**Macaca mulatta PLXNB2, Plexin-B2**

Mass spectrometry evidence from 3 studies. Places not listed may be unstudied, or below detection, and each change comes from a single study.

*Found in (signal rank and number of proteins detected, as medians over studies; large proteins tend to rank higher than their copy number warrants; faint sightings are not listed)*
• cerebrospinal fluid | no. 270 of 750 (1 study)
• kidney | no. 1500 of 5900 (1 study)
• seminal plasma | no. 860 of 1600 (1 study)
• stomach | no. 2000 of 6600 (1 study)
• uterus | no. 1800 of 4800 (1 study)
• spleen | no. 2200 of 6400 (1 study)
• ovary | no. 1900 of 4400 (1 study)
• cecum | no. 2400 of 6500 (1 study)
• facial skin | no. 1700 of 3400 (1 study)
• pituitary gland | no. 2600 of 7200 (1 study)
• aortic arch | no. 2100 of 4800 (1 study)
• ileocecum | no. 2400 of 5300 (1 study)
• skin of back | no. 2500 of 5300 (1 study)
• lung | no. 2900 of 6200 (1 study)
• duodenum | no. 2900 of 5900 (1 study)
• adrenal gland | no. 3200 of 7100 (1 study)
• fallopian tube | no. 3100 of 6400 (1 study)
• hypothalamus | no. 3100 of 6100 (1 study)
• carotid artery | no. 2800 of 4500 (1 study)
• supramarginal gyrus | no. 3300 of 6200 (1 study)
• hippocampus | no. 3300 of 5800 (1 study)
• thyroid gland | no. 3000 of 5000 (1 study)
• frontal pole | no. 3500 of 6000 (1 study)
• liver | no. 3300 of 4900 (1 study)
• superior temporal gyrus | no. 3600 of 6000 (1 study)